# Toxoplasma gondii TGGT1_289320, putative casein kinase I

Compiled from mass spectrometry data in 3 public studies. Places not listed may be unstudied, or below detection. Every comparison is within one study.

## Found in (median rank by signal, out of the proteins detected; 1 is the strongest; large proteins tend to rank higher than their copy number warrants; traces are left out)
tachyzoites — #2200 of 4800 (2 studies, 1800 to 2600)
cultured cells — #1700 of 2600 (1 study)

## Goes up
iron depletion (deferoxamine) vs control [Toxoplasma gondii GT1 tachyzoites purified from infected human foreskin fibroblast cultures]: 1.6× (n=3)